## Human milk fat globule membrane fraction compared with whole milk fat globules

Human milk fat globules carry a surface membrane taken from the apical plasma membrane of mammary cells, and they can also trap pieces of cytoplasm during secretion. Washed globules from fresh breast milk were split in two. One part was analysed whole. The other was homogenized mechanically and centrifuged to pellet the membranes, so the comparison distinguishes proteins enriched in the membrane from those held mainly in the globule's cytoplasmic contents.

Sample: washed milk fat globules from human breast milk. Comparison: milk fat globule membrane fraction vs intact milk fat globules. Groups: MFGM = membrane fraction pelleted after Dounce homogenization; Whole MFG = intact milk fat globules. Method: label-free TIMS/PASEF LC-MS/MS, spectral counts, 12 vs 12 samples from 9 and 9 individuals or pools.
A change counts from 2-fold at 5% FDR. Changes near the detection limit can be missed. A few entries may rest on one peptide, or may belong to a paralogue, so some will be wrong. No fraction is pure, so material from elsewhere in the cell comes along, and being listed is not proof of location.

Of 5644 proteins tested, 103 were higher and 53 lower in “MFGM” than in “Whole MFG”.

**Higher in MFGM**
{"Gene": "TYK2", "Description": "Non-receptor tyrosine-protein kinase TYK2", "Fold": "12x", "Consistent replicates": "12/12"}
{"Gene": "TTC7B", "Description": "Tetratricopeptide repeat protein 7B", "Fold": "11x", "Consistent replicates": "12/12"}
{"Gene": "UBE3B", "Description": "Ubiquitin-protein ligase E3B", "Fold": "11x", "Consistent replicates": "12/12"}
{"Gene": "TRPM4", "Description": "Transient receptor potential cation channel subfamily M member 4", "Fold": "10x", "Consistent replicates": "12/12"}
{"Gene": "NBAS", "Description": "NBAS subunit of NRZ tethering complex", "Fold": "8.6x", "Consistent replicates": "12/12"}
{"Gene": "PLXND1", "Description": "Plexin-D1", "Fold": "7.9x", "Consistent replicates": "9/12"}
{"Gene": "GNPAT", "Description": "Dihydroxyacetone phosphate acyltransferase", "Fold": "7.7x", "Consistent replicates": "11/12"}
{"Gene": "STEAP2", "Description": "Metalloreductase STEAP2", "Fold": "7.6x", "Consistent replicates": "12/12"}
{"Gene": "DNAJC13", "Description": "DnaJ homolog subfamily C member 13", "Fold": "7.4x", "Consistent replicates": "11/12"}
{"Gene": "TBC1D8", "Description": "TBC1 domain family member 8", "Fold": "7.4x", "Consistent replicates": "11/12"}
{"Gene": "GRK6", "Description": "G protein-coupled receptor kinase 6", "Fold": "7.3x", "Consistent replicates": "11/12"}
{"Gene": "PIEZO1", "Description": "Piezo-type mechanosensitive ion channel component 1", "Fold": "7.1x", "Consistent replicates": "12/12"}
{"Gene": "DENND3", "Description": "DENN domain-containing protein 3", "Fold": "7x", "Consistent replicates": "11/12"}
{"Gene": "ATP9A", "Description": "Probable phospholipid-transporting ATPase IIA", "Fold": "7x", "Consistent replicates": "12/12"}
{"Gene": "ITPR1", "Description": "Inositol 1,4,5-trisphosphate-gated calcium channel ITPR1", "Fold": "7x", "Consistent replicates": "12/12"}
{"Gene": "SH3BP4", "Description": "SH3 domain-binding protein 4", "Fold": "6.9x", "Consistent replicates": "12/12"}
{"Gene": "OSBPL8", "Description": "Oxysterol-binding protein-related protein 8", "Fold": "6.7x", "Consistent replicates": "11/12"}
{"Gene": "PI4KA", "Description": "Phosphatidylinositol 4-kinase alpha", "Fold": "6.7x", "Consistent replicates": "12/12"}
{"Gene": "RHOBTB3", "Description": "Rho-related BTB domain-containing protein 3", "Fold": "6.5x", "Consistent replicates": "12/12"}
{"Gene": "CLSTN3", "Description": "Calsyntenin-3", "Fold": "6.3x", "Consistent replicates": "11/12"}
{"Gene": "PGS1", "Description": "CDP-diacylglycerol--glycerol-3-phosphate 3-phosphatidyltransferase, mitochondrial", "Fold": "6.1x", "Consistent replicates": "11/12"}
{"Gene": "ATP13A1", "Description": "Endoplasmic reticulum transmembrane helix translocase", "Fold": "6x", "Consistent replicates": "11/12"}
{"Gene": "WFS1", "Description": "Wolframin", "Fold": "5.8x", "Consistent replicates": "12/12"}
{"Gene": "UNC13B", "Description": "Protein unc-13 homolog B", "Fold": "5.5x", "Consistent replicates": "12/12"}
{"Gene": "SOD1", "Description": "Superoxide dismutase [Cu-Zn]", "Fold": "5.4x", "Consistent replicates": "12/12"}
{"Gene": "SPTAN1", "Description": "Spectrin alpha chain, non-erythrocytic 1", "Fold": "5.4x", "Consistent replicates": "12/12"}
{"Gene": "SCFD2", "Description": "Sec1 family domain-containing protein 2", "Fold": "5.3x", "Consistent replicates": "11/12"}
{"Gene": "NFXL1", "Description": "NF-X1-type zinc finger protein NFXL1", "Fold": "5.3x", "Consistent replicates": "12/12"}
{"Gene": "SNAP47", "Description": "Synaptosomal-associated protein 47", "Fold": "5.2x", "Consistent replicates": "10/12"}
{"Gene": "RALGAPB", "Description": "Ral GTPase-activating protein subunit beta", "Fold": "5.2x", "Consistent replicates": "12/12"}
{"Gene": "ABHD12", "Description": "Lysophosphatidylserine lipase ABHD12", "Fold": "5.2x", "Consistent replicates": "12/12"}
{"Gene": "RALGAPA2", "Description": "Ral GTPase-activating protein subunit alpha-2", "Fold": "5.1x", "Consistent replicates": "12/12"}
{"Gene": "PTDSS1", "Description": "Phosphatidylserine synthase 1", "Fold": "5x", "Consistent replicates": "11/12"}
{"Gene": "TLR6", "Description": "Toll-like receptor 6", "Fold": "5x", "Consistent replicates": "12/12"}
{"Gene": "PLD2", "Description": "Phospholipase D2", "Fold": "4.9x", "Consistent replicates": "11/12"}
{"Gene": "PHLDA1", "Description": "Pleckstrin homology-like domain family A member 1", "Fold": "4.8x", "Consistent replicates": "11/12"}
{"Gene": "RAB3GAP2", "Description": "Rab3 GTPase-activating protein non-catalytic subunit", "Fold": "4.8x", "Consistent replicates": "11/12"}
{"Gene": "ARAF", "Description": "Serine/threonine-protein kinase A-Raf", "Fold": "4.8x", "Consistent replicates": "12/12"}
{"Gene": "TCIRG1", "Description": "V-type proton ATPase 116 kDa subunit a 3", "Fold": "4.7x", "Consistent replicates": "12/12"}
{"Gene": "CADPS2", "Description": "Calcium-dependent secretion activator 2", "Fold": "4.7x", "Consistent replicates": "11/12"}
{"Gene": "PNPLA6", "Description": "Patatin-like phospholipase domain-containing protein 6", "Fold": "4.6x", "Consistent replicates": "12/12"}
{"Gene": "KCTD3", "Description": "BTB/POZ domain-containing protein KCTD3", "Fold": "4.6x", "Consistent replicates": "11/12"}
{"Gene": "MYO5C", "Description": "Unconventional myosin-Vc", "Fold": "4.6x", "Consistent replicates": "11/12"}
{"Gene": "TMEM214", "Description": "Transmembrane protein 214", "Fold": "4.5x", "Consistent replicates": "12/12"}
{"Gene": "FAR1", "Description": "Fatty acyl-CoA reductase 1", "Fold": "4.4x", "Consistent replicates": "11/12"}
{"Gene": "MTMR1", "Description": "Phosphatidylinositol-3-phosphate phosphatase MTMR1", "Fold": "4.2x", "Consistent replicates": "11/12"}
{"Gene": "PRKCE", "Description": "Protein kinase C epsilon type", "Fold": "4.2x", "Consistent replicates": "12/12"}
{"Gene": "COX6B1", "Description": "Cytochrome c oxidase subunit 6B1", "Fold": "4.2x", "Consistent replicates": "12/12"}
{"Gene": "EPHX4", "Description": "Epoxide hydrolase 4", "Fold": "4.2x", "Consistent replicates": "11/12"}
{"Gene": "TMTC3", "Description": "Protein O-mannosyl-transferase TMTC3", "Fold": "4.1x", "Consistent replicates": "12/12"}
{"Gene": "DOCK1", "Description": "Dedicator of cytokinesis protein 1", "Fold": "4.1x", "Consistent replicates": "10/12"}
{"Gene": "SPTBN1", "Description": "Spectrin beta chain, non-erythrocytic 1", "Fold": "4x", "Consistent replicates": "11/12"}
{"Gene": "TBC1D8B", "Description": "TBC1 domain family member 8B", "Fold": "3.9x", "Consistent replicates": "12/12"}
{"Gene": "ESYT1", "Description": "Extended synaptotagmin-1", "Fold": "3.9x", "Consistent replicates": "12/12"}
{"Gene": "SPTLC2", "Description": "Serine palmitoyltransferase 2", "Fold": "3.9x", "Consistent replicates": "12/12"}
{"Gene": "SLC50A1", "Description": "Sugar transporter SWEET1", "Fold": "3.8x", "Consistent replicates": "12/12"}
{"Gene": "TLR4", "Description": "Toll-like receptor 4", "Fold": "3.8x", "Consistent replicates": "11/12"}
{"Gene": "MTOR", "Description": "Serine/threonine-protein kinase mTOR", "Fold": "3.7x", "Consistent replicates": "10/12"}
{"Gene": "GNA15", "Description": "Guanine nucleotide-binding protein subunit alpha-15", "Fold": "3.7x", "Consistent replicates": "12/12"}
{"Gene": "ELMO3", "Description": "Engulfment and cell motility protein 3", "Fold": "3.6x", "Consistent replicates": "10/12"}
{"Gene": "PIP5K1A", "Description": "Phosphatidylinositol 4-phosphate 5-kinase type-1 alpha", "Fold": "3.6x", "Consistent replicates": "10/12"}
{"Gene": "IQGAP2", "Description": "Ras GTPase-activating-like protein IQGAP2", "Fold": "3.6x", "Consistent replicates": "12/12"}
{"Gene": "OSBPL1A", "Description": "Oxysterol-binding protein-related protein 1", "Fold": "3.5x", "Consistent replicates": "12/12"}
{"Gene": "RFFL", "Description": "E3 ubiquitin-protein ligase rififylin", "Fold": "3.5x", "Consistent replicates": "11/12"}
{"Gene": "EXOC7", "Description": "Exocyst complex component 7", "Fold": "3.5x", "Consistent replicates": "11/12"}
{"Gene": "MYO1D", "Description": "Unconventional myosin-Id", "Fold": "3.4x", "Consistent replicates": "12/12"}
{"Gene": "ATP1A1/ATP1A3", "Description": "Sodium/potassium-transporting ATPase subunit alpha-1", "Fold": "3.4x", "Consistent replicates": "11/12"}
{"Gene": "BTN2A1", "Description": "Butyrophilin subfamily 2 member A1", "Fold": "3.3x", "Consistent replicates": "12/12"}
{"Gene": "SPPL2A", "Description": "Signal peptide peptidase-like 2A", "Fold": "3.3x", "Consistent replicates": "12/12"}
{"Gene": "ARHGAP26", "Description": "Rho GTPase-activating protein 26", "Fold": "3.3x", "Consistent replicates": "12/12"}
{"Gene": "RSPRY1", "Description": "RING finger and SPRY domain-containing protein 1", "Fold": "3.3x", "Consistent replicates": "12/12"}
{"Gene": "TRIM4", "Description": "E3 ubiquitin-protein ligase TRIM4", "Fold": "3.2x", "Consistent replicates": "11/12"}
{"Gene": "ESYT2", "Description": "Extended synaptotagmin-2", "Fold": "3.2x", "Consistent replicates": "12/12"}
{"Gene": "PNKD", "Description": "Probable thioesterase PNKD", "Fold": "3.2x", "Consistent replicates": "11/12"}
{"Gene": "ELAPOR1", "Description": "Endosome/lysosome-associated apoptosis and autophagy regulator 1", "Fold": "3.1x", "Consistent replicates": "12/12"}
{"Gene": "DYNLRB1", "Description": "Dynein light chain roadblock-type 1", "Fold": "3x", "Consistent replicates": "12/12"}
{"Gene": "EPHA7/EPHA6", "Description": "Ephrin type-A receptor 7", "Fold": "2.9x", "Consistent replicates": "12/12"}
{"Gene": "CNNM3", "Description": "Metal transporter CNNM3", "Fold": "2.8x", "Consistent replicates": "12/12"}
{"Gene": "FLOT2", "Description": "Flotillin-2", "Fold": "2.8x", "Consistent replicates": "11/12"}
{"Gene": "PATJ", "Description": "InaD-like protein", "Fold": "2.7x", "Consistent replicates": "12/12"}
{"Gene": "SLC9A1", "Description": "Sodium/hydrogen exchanger 1", "Fold": "2.7x", "Consistent replicates": "11/12"}
{"Gene": "CYP20A1", "Description": "Cytochrome P450 20A1", "Fold": "2.7x", "Consistent replicates": "12/12"}
{"Gene": "ACOX3", "Description": "Peroxisomal acyl-coenzyme A oxidase 3", "Fold": "2.6x", "Consistent replicates": "12/12"}
{"Gene": "ATP13A4", "Description": "Probable cation-transporting ATPase 13A4", "Fold": "2.6x", "Consistent replicates": "12/12"}
{"Gene": "MBOAT7", "Description": "Membrane-bound acylglycerophosphatidylinositol O-acyltransferase MBOAT7", "Fold": "2.6x", "Consistent replicates": "12/12"}
{"Gene": "MYO1C", "Description": "Unconventional myosin-Ic", "Fold": "2.5x", "Consistent replicates": "12/12"}
{"Gene": "ANO10", "Description": "Anoctamin-10", "Fold": "2.5x", "Consistent replicates": "11/12"}
{"Gene": "FRK", "Description": "Tyrosine-protein kinase FRK", "Fold": "2.5x", "Consistent replicates": "12/12"}
{"Gene": "HSD17B2", "Description": "17-beta-hydroxysteroid dehydrogenase type 2", "Fold": "2.5x", "Consistent replicates": "12/12"}
{"Gene": "ACACA", "Description": "Acetyl-CoA carboxylase 1", "Fold": "2.5x", "Consistent replicates": "12/12"}
{"Gene": "LALBA", "Description": "Alpha-lactalbumin", "Fold": "2.4x", "Consistent replicates": "10/12"}
{"Gene": "CYB5A", "Description": "Cytochrome b5", "Fold": "2.4x", "Consistent replicates": "12/12"}
{"Gene": "TMED3", "Description": "Transmembrane emp24 domain-containing protein 3", "Fold": "2.4x", "Consistent replicates": "11/12"}
{"Gene": "ABHD17C", "Description": "Alpha/beta hydrolase domain-containing protein 17C", "Fold": "2.4x", "Consistent replicates": "12/12"}
{"Gene": "YES1", "Description": "Tyrosine-protein kinase Yes", "Fold": "2.3x", "Consistent replicates": "12/12"}
{"Gene": "SNX9", "Description": "Sorting nexin-9", "Fold": "2.3x", "Consistent replicates": "11/12"}
{"Gene": "EFR3A", "Description": "Protein EFR3 homolog A", "Fold": "2.2x", "Consistent replicates": "12/12"}
{"Gene": "ATP8B1", "Description": "Phospholipid-transporting ATPase IC", "Fold": "2.2x", "Consistent replicates": "12/12"}
{"Gene": "ATP2B2", "Description": "Plasma membrane calcium-transporting ATPase 2", "Fold": "2.2x", "Consistent replicates": "12/12"}
{"Gene": "SACM1L", "Description": "Phosphatidylinositol-3-phosphatase SAC1", "Fold": "2.2x", "Consistent replicates": "12/12"}
{"Gene": "TMC5", "Description": "Transmembrane channel-like protein 5", "Fold": "2.1x", "Consistent replicates": "12/12"}
{"Gene": "SPCS2", "Description": "Signal peptidase complex subunit 2", "Fold": "2.1x", "Consistent replicates": "12/12"}
{"Gene": "ADCY3", "Description": "Adenylate cyclase type 3", "Fold": "2x", "Consistent replicates": "11/12"}

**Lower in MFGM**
{"Gene name": "F5", "Name": "Coagulation factor V", "Fold": "8.1x", "Consistent replicates": "10/12"}
{"Gene name": "MRAS", "Name": "Ras-related protein M-Ras", "Fold": "5.9x", "Consistent replicates": "11/12"}
{"Gene name": "TALDO1", "Name": "Transaldolase", "Fold": "5x", "Consistent replicates": "11/12"}
{"Gene name": "PYM1", "Name": "Partner of Y14 and mago", "Fold": "4.8x", "Consistent replicates": "12/12"}
{"Gene name": "SERPINA3", "Name": "Alpha-1-antichymotrypsin", "Fold": "4.4x", "Consistent replicates": "12/12"}
{"Gene name": "EIF3J", "Name": "Eukaryotic translation initiation factor 3 subunit J", "Fold": "4.2x", "Consistent replicates": "12/12"}
{"Gene name": "GCHFR", "Name": "GTP cyclohydrolase 1 feedback regulatory protein", "Fold": "4.1x", "Consistent replicates": "11/12"}
{"Gene name": "GSS", "Name": "Glutathione synthetase", "Fold": "4.1x", "Consistent replicates": "11/12"}
{"Gene name": "RPL31", "Name": "Large ribosomal subunit protein eL31", "Fold": "3.8x", "Consistent replicates": "12/12"}
{"Gene name": "CA2", "Name": "Carbonic anhydrase 2", "Fold": "3.8x", "Consistent replicates": "12/12"}
{"Gene name": "METAP2", "Name": "Methionine aminopeptidase 2", "Fold": "3.7x", "Consistent replicates": "10/12"}
{"Gene name": "APOH", "Name": "Beta-2-glycoprotein 1", "Fold": "3.7x", "Consistent replicates": "12/12"}
{"Gene name": "PGM2", "Name": "Phosphopentomutase", "Fold": "3.6x", "Consistent replicates": "10/12"}
{"Gene name": "FKBP3", "Name": "Peptidyl-prolyl cis-trans isomerase FKBP3", "Fold": "3.5x", "Consistent replicates": "11/12"}
{"Gene name": "PYGL", "Name": "Glycogen phosphorylase, liver form", "Fold": "3.4x", "Consistent replicates": "12/12"}
{"Gene name": "BZW2", "Name": "eIF5-mimic protein 1", "Fold": "3.4x", "Consistent replicates": "11/12"}
{"Gene name": "CAPG", "Name": "Macrophage-capping protein", "Fold": "3.3x", "Consistent replicates": "11/12"}
{"Gene name": "DDAH1", "Name": "N(G),N(G)-dimethylarginine dimethylaminohydrolase 1", "Fold": "3.3x", "Consistent replicates": "12/12"}
{"Gene name": "BTF3", "Name": "Transcription factor BTF3", "Fold": "3.2x", "Consistent replicates": "12/12"}
{"Gene name": "CAB39L", "Name": "Calcium-binding protein 39-like", "Fold": "3.1x", "Consistent replicates": "11/12"}
{"Gene name": "BLMH", "Name": "Bleomycin hydrolase", "Fold": "3.1x", "Consistent replicates": "12/12"}
{"Gene name": "SERBP1", "Name": "SERPINE1 mRNA-binding protein 1", "Fold": "2.9x", "Consistent replicates": "11/12"}
{"Gene name": "COPS8", "Name": "COP9 signalosome complex subunit 8", "Fold": "2.9x", "Consistent replicates": "12/12"}
{"Gene name": "LRG1", "Name": "Leucine-rich alpha-2-glycoprotein", "Fold": "2.9x", "Consistent replicates": "11/12"}
{"Gene name": "NAP1L4", "Name": "Nucleosome assembly protein 1-like 4", "Fold": "2.8x", "Consistent replicates": "11/12"}
{"Gene name": "RPS15", "Name": "Small ribosomal subunit protein uS19", "Fold": "2.8x", "Consistent replicates": "11/12"}
{"Gene name": "PSME1", "Name": "Proteasome activator complex subunit 1", "Fold": "2.7x", "Consistent replicates": "11/12"}
{"Gene name": "TAGLN2", "Name": "Transgelin-2", "Fold": "2.7x", "Consistent replicates": "11/12"}
{"Gene name": "LGALS3", "Name": "Galectin-3", "Fold": "2.7x", "Consistent replicates": "12/12"}
{"Gene name": "TKFC", "Name": "Triokinase/FMN cyclase", "Fold": "2.6x", "Consistent replicates": "12/12"}
{"Gene name": "RPLP2", "Name": "Large ribosomal subunit protein P2", "Fold": "2.6x", "Consistent replicates": "12/12"}
{"Gene name": "QSOX1", "Name": "Sulfhydryl oxidase 1", "Fold": "2.6x", "Consistent replicates": "10/12"}
{"Gene name": "RPS10", "Name": "Small ribosomal subunit protein eS10", "Fold": "2.6x", "Consistent replicates": "12/12"}
{"Gene name": "STIP1", "Name": "Stress-induced-phosphoprotein 1", "Fold": "2.5x", "Consistent replicates": "12/12"}
{"Gene name": "CEL", "Name": "Bile salt-activated lipase", "Fold": "2.4x", "Consistent replicates": "11/12"}
{"Gene name": "PFN1", "Name": "Profilin-1", "Fold": "2.4x", "Consistent replicates": "12/12"}
{"Gene name": "PPP1R7", "Name": "Protein phosphatase 1 regulatory subunit 7", "Fold": "2.4x", "Consistent replicates": "11/12"}
{"Gene name": "CTSD", "Name": "Cathepsin D", "Fold": "2.4x", "Consistent replicates": "12/12"}
{"Gene name": "PSMB1", "Name": "Proteasome subunit beta type-1", "Fold": "2.3x", "Consistent replicates": "11/12"}
{"Gene name": "PTGR1", "Name": "Prostaglandin reductase 1", "Fold": "2.3x", "Consistent replicates": "12/12"}
{"Gene name": "LDHB", "Name": "L-lactate dehydrogenase B chain", "Fold": "2.3x", "Consistent replicates": "12/12"}
{"Gene name": "RPL23A", "Name": "Large ribosomal subunit protein uL23", "Fold": "2.3x", "Consistent replicates": "12/12"}
{"Gene name": "ENO1", "Name": "Alpha-enolase", "Fold": "2.3x", "Consistent replicates": "12/12"}
{"Gene name": "RPS17", "Name": "Small ribosomal subunit protein eS17", "Fold": "2.2x", "Consistent replicates": "11/12"}
{"Gene name": "RPSA", "Name": "Small ribosomal subunit protein uS2", "Fold": "2.2x", "Consistent replicates": "12/12"}
{"Gene name": "TKT", "Name": "Transketolase", "Fold": "2.2x", "Consistent replicates": "12/12"}
{"Gene name": "WARS1", "Name": "Tryptophan--tRNA ligase, cytoplasmic", "Fold": "2.1x", "Consistent replicates": "11/12"}
{"Gene name": "ARF1", "Name": "ADP-ribosylation factor 1", "Fold": "2.1x", "Consistent replicates": "11/12"}
{"Gene name": "AKR7A2", "Name": "Aflatoxin B1 aldehyde reductase member 2", "Fold": "2.1x", "Consistent replicates": "11/12"}
{"Gene name": "RPL5", "Name": "Large ribosomal subunit protein uL18", "Fold": "2.1x", "Consistent replicates": "12/12"}
{"Gene name": "PSMB8", "Name": "Proteasome subunit beta type-8", "Fold": "2x", "Consistent replicates": "12/12"}
{"Gene name": "CAP1", "Name": "Adenylyl cyclase-associated protein 1", "Fold": "2x", "Consistent replicates": "12/12"}
{"Gene name": "MDH1", "Name": "Malate dehydrogenase, cytoplasmic", "Fold": "2x", "Consistent replicates": "12/12"}

The membrane fraction is enriched for integral membrane proteins, including the ion channels TRPM4 and PIEZO1, the IP3 receptor ITPR1, plexin-D1 and the lipid flippase ATP9A, along with trafficking regulators such as TBC1D8, DENND3 and DNAJC13. Proteins depleted from the membrane fraction are mostly cytosolic enzymes (transaldolase, lactate and malate dehydrogenases, glutathione synthetase), translation factors and ribosomal subunits. Several blood plasma-type proteins (coagulation factor V, alpha-1-antichymotrypsin, beta-2-glycoprotein 1, LRG1) are also depleted, consistent with loosely bound milk serum proteins being lost during fractionation. The 12 sample pairs come from 9 women, some of whom gave milk at more than one time point, so they are not fully independent.